## ENO1 – Enolase 1, Candida albicans [P30575]

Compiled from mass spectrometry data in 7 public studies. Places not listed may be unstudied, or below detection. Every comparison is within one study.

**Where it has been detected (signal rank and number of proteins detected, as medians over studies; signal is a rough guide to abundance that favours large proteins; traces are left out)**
* cultured cells | rank 4 of 3400 (4 studies, 2 to 5)
* bone marrow-derived macrophages (Mus musculus with Candida albicans) | rank 17 of 9300 (1 study)

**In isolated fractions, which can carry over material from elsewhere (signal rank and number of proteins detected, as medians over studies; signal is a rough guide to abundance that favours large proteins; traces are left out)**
* biofilm, extracellular vesicles | rank 15 of 400 (1 study)
* cultured cells, mitochondria | rank 240 of 2000 (1 study)

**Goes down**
* Candida albicans SC5314 cells; Spider medium vs YNB minimal medium: 1.7-fold (n=4)